**P0618H09.20-1 Os07g0675000 protein, Oryza sativa**

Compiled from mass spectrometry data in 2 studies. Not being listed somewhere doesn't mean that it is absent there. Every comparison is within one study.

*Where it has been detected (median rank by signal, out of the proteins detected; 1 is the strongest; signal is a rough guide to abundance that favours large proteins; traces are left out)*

- shoot (Oryza sativa with Rhizoctonia solani)	#1400 of 4300 (1 study)
- shoot	#1400 of 4300 (1 study)
- seedling	#2500 of 4200 (1 study)